Gallus gallus DNAJA2 – DnaJ heat shock protein family (Hsp40) member A2

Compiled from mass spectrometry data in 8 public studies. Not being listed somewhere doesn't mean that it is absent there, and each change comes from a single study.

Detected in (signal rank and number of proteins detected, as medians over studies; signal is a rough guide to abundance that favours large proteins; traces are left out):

  brain	rank 300 of 6300 (1 study)
  DT40 cells	rank 510 of 5100 (2 studies, 320 to 700)
  bursa of Fabricius (Gallus gallus with Reticuloendotheliosis virus)	rank 540 of 5600 (1 study)
  midbrain	rank 560 of 5800 (1 study)
  chondrogenic micromass culture	rank 820 of 5900 (1 study)
  liver	rank 1100 of 5300 (1 study)
  embryonic fibroblasts	rank 980 of 2300 (1 study)

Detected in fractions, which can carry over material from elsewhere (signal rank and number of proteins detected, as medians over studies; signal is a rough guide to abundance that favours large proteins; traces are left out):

  DT40 cells, chromatin	rank 620 of 4200 (1 study)